# TFAM-FLAG pull-down from mouse liver mitochondria at 20 mM NaCl compared with wild-type controls

TFAM is the packaging protein of mitochondrial DNA and defines the mitochondrial nucleoid. Transgenic mice express FLAG-tagged TFAM from a bacterial artificial chromosome, which allows nucleoids to be pulled down from tissue. Crude liver mitochondria were lysed in DDM in the low-salt buffer (20 mM NaCl) and captured on anti-FLAG beads. Untagged wild-type mice processed the same way provide the background.

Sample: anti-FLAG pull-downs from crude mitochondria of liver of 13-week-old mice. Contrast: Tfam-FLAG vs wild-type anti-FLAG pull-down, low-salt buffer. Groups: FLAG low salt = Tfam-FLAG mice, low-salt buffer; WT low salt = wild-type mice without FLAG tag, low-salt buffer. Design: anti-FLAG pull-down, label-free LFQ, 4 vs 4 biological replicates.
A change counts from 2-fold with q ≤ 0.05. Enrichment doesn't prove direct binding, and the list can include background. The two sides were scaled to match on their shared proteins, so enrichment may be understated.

Of 987 proteins compared, 8 were enriched.

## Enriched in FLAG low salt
symbol	fold change	consistent replicates
Tfam	56-fold	4/4

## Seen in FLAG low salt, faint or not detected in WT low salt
gene name	replicates detected
Acsm5	4/4
Glyr1	4/4
C1qbp	4/4
Sco1	4/4
Rps29	4/4
Qars1	4/4
Sdhc	4/4

Apart from TFAM, the proteins recovered specifically include the mitochondrial matrix protein C1QBP, the copper chaperone SCO1 and glutaminyl-tRNA synthetase. Abundant liver mitochondrial enzymes such as ACSM5 and the succinate dehydrogenase subunit SDHC may reflect nonspecific carry-over, not true nucleoid partners.